## wzz, O-antigen chain length regulator, Pseudomonas aeruginosa [G3XCY2]

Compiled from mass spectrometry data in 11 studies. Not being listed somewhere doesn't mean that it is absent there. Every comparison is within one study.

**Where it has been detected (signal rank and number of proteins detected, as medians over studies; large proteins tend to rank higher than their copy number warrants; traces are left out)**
• cultured cells: no. 950 of 2900 (8 studies, middle half 760 to 1100)
• cultured cells (Pseudomonas aeruginosa with Pseudomonas phage phiKZ): no. 1200 of 3000 (2 studies, 1100 to 1200)
• intracellular in epithelial cells (Pseudomonas aeruginosa with Homo sapiens): no. 2200 of 4200 (1 study)

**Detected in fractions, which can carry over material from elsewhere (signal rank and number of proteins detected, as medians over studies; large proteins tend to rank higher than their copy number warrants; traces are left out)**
• cultured cells, extracellular vesicles: no. 310 of 1200 (1 study)

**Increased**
• nutrient-replete growth vs 48 h nitrogen starvation [Pseudomonas aeruginosa UCBPP-PA14 cells in MOPS minimal medium]: 6.7-fold (n=4)

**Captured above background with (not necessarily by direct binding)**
• heme probe IW39 vs DMSO, cells grown in minimal medium [probe-labelled, biotin-enriched proteins from Pseudomonas aeruginosa PAO1 cells]: 2-fold (n=4)